Cold static versus room-temperature agitated storage of human platelet concentrates: metabolites at day 7

Pooled buffy-coat platelet concentrates in plasma were split, and one unit was kept at 4 °C without agitation while its match was kept at 22 °C with agitation, each for 7 days. Temperature and agitation both differ between the arms. The whole concentrate, including plasma, was extracted and measured by negative-ion LC-MS.

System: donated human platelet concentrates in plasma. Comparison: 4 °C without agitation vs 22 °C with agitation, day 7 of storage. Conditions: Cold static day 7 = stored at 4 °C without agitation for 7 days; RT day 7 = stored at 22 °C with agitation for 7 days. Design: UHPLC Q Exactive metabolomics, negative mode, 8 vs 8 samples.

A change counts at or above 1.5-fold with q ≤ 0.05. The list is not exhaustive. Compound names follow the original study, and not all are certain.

Of 68 compounds compared, 4 were higher and 1 lower in “Cold static day 7” than in “RT day 7”.

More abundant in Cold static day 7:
N-Acetylneuraminic acid: 2-fold, 8/8 agree; 5,6-Dihydrothymine: 1.8-fold, 8/8 agree; Butyric acid: 1.8-fold, 8/8 agree; Inosine: 1.8-fold, 8/8 agree.

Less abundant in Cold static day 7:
2-Oxoglutaric acid: 2.4-fold, 8/8 agree.

Refrigerated units hold more N-acetylneuraminic acid, inosine, 5,6-dihydrothymine and butyric acid. 2-Oxoglutarate is 2.4-fold lower, in line with slower amino-acid catabolism in the cold.